Bos taurus CTRB1 – CTRB1 protein [A7YWU6]

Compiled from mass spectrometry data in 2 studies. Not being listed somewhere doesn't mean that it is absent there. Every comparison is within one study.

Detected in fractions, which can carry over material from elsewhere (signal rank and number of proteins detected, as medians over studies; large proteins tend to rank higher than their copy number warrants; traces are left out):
• ovarian cortex, decellularized extracellular matrix [rank 52 of 1900 (1 study)]
• ovarian medulla, decellularized extracellular matrix [rank 57 of 2200 (1 study)]
• endometrium, decellularized extracellular matrix [rank 73 of 1900 (1 study)]
• heart, mitochondria [rank 360 of 3500 (1 study)]